== Arabidopsis thaliana GLDP1 – Glycine dehydrogenase (decarboxylating) 1, mitochondrial [Q94B78] ==

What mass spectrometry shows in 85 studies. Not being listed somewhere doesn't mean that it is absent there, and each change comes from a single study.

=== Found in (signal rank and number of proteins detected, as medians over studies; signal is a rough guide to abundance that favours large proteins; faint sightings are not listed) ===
  rosette	#35 of 2500 (5 studies, 17 to 110)
  leaf epidermis	#66 of 3700 (1 study)
  leaf epidermis (Arabidopsis thaliana with Fusarium graminearum)	#75 of 3600 (1 study)
  seedling (Arabidopsis thaliana with Actinacidiphila bryophytorum)	#77 of 2400 (1 study)
  seedling (Arabidopsis thaliana with Actinacidiphila cocklensis)	#79 of 2400 (1 study)
  seedling	#100 of 3800 (19 studies, middle half 66 to 320)
  leaf	#76 of 2100 (17 studies, middle half 53 to 140)
  whole plant	#140 of 4600 (5 studies, 38 to 690)
  shoot	#150 of 4100 (6 studies, 34 to 420)
  cell suspension culture	#520 of 4800 (1 study)
  root	#950 of 5700 (6 studies, 260 to 2400)
  mature pollen	#900 of 3700 (1 study)
  seed	#1200 of 4600 (2 studies, 970 to 1400)
  cultured cells	#1500 of 3500 (3 studies, 740 to 2100)
  dry seed	#1400 of 2800 (1 study)

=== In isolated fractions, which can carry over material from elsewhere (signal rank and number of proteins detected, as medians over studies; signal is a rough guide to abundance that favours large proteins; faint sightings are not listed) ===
  cotyledon, soluble fraction	#13 of 1800 (1 study)
  leaf, apoplastic fluid	#27 of 1300 (1 study)
  leaf apoplast, apoplastic fluid (Arabidopsis thaliana with Albugo laibachii)	#35 of 2000 (1 study)
  leaf, ammonium sulfate fraction	#35 of 1300 (1 study)
  leaf apoplast, apoplastic fluid (Arabidopsis thaliana with Albugo candida)	#61 of 2000 (1 study)
  leaf apoplast, apoplastic fluid	#62 of 1400 (2 studies, 38 to 87)
  chloroplasts	#84 of 2000 (2 studies, 72 to 97)
  leaf, membranes	#100 of 2000 (2 studies, 85 to 120)
  leaf, thylakoid membranes	#89 of 1100 (3 studies, 43 to 540)
  leaf nuclei, nuclear extract	#150 of 1600 (1 study)
  shoot, thylakoids	#210 of 2600 (1 study)
  leaf, endogenous peptides	#63 of 210 (1 study)
  cell suspension culture, soluble fraction	#460 of 6000 (1 study)
  leaf, Golgi apparatus	#180 of 730 (1 study)
  leaf, cell wall	#330 of 2300 (1 study)
  hypocotyl, membranes	#220 of 910 (1 study)
  pollen, mitochondria	#220 of 880 (1 study)
  inflorescence, nuclei-enriched extract	#520 of 3200 (1 study)
  hypocotyl, cytosol	#790 of 2900 (1 study)

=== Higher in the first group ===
  YFP-AFP2 overexpression vs dwa1 dwa2 double mutant, both in dwa1 dwa2 background — dry seeds of Arabidopsis thaliana — 2.2-fold (n=3)
  24 h white light vs 0 h (etiolated) — whole seedlings of Arabidopsis thaliana Col-0 grown 3 days in the dark — 2.6-fold (n=3)
  48 h white light vs 0 h (etiolated) — whole seedlings of Arabidopsis thaliana Col-0 grown 3 days in the dark — 3.5-fold (n=3)
  72 h white light vs 0 h (etiolated) — whole seedlings of Arabidopsis thaliana Col-0 grown 3 days in the dark — 5.5-fold (n=3)
  96 h white light vs 0 h (etiolated) — whole seedlings of Arabidopsis thaliana Col-0 grown 3 days in the dark — 5.8-fold (n=3)
  light-grown vs dark-grown — Arabidopsis thaliana cell suspension cultures — 1.9-fold (n=4)

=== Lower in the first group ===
  hypk-1 mutant vs wild type — leaves of Arabidopsis thaliana plants — 1.8-fold (n=3)
  amiNAA10 knockdown vs wild type — leaves of Arabidopsis thaliana — 1.6-fold (n=3)
  pNHP1 line vs wild type — leaves of 28-day-old Arabidopsis thaliana plants — 1.5-fold (n=3)
  pNHP2 line vs wild type — leaves of 28-day-old Arabidopsis thaliana plants — 1.6-fold (n=3)
  imbibed (48 h) vs after-ripened seeds, monosomal fraction — seeds of Arabidopsis thaliana accession Cvi-0 — 1.8-fold (n=3)
  gun1-101 clpc1 double mutant (20 days) vs wild type (11 days) — seedlings of Arabidopsis thaliana Col-0 — 1.6-fold (n=3)
  bpg2 mutant with heterozygous uS10c deletion vs wild type — 3-day-old Arabidopsis thaliana seedlings — 2.3-fold (n=3)
  150 mM NaCl for 2 days vs untreated, in Col-0 — seedlings of Arabidopsis thaliana Col-0 — 2.5-fold (n=3)
  lincomycin vs untreated, in Col-0 — 6-day-old Arabidopsis thaliana Col-0 seedlings — 3.5-fold (n=3)
  lincomycin vs untreated, in gun1-102 mutant — 6-day-old Arabidopsis thaliana gun1-102 mutant seedlings — 4.6-fold (n=3)
  var1-1 mutant vs wild type, under cold stress at 12 °C — whole Arabidopsis thaliana plants — 1.9-fold (n=3)

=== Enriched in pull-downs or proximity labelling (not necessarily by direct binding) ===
  IMTACT affinity-purified vs crude mitochondrial fraction, flower buds — mitochondria from flower buds of Arabidopsis thaliana expressing the IMTACT construct — 2.3-fold (n=4)
  CASP1-TurboID vs plasma membrane TurboID (SYP122) — streptavidin pull-downs from roots of Arabidopsis thaliana seedlings fed biotin — 19-fold (n=3)
  Turbo-FMT pull-down vs Turbo-YFP pull-down — streptavidin pull-downs of biotinylated proteins from Arabidopsis thaliana seedlings — quantified only in Turbo-FMT (n=3)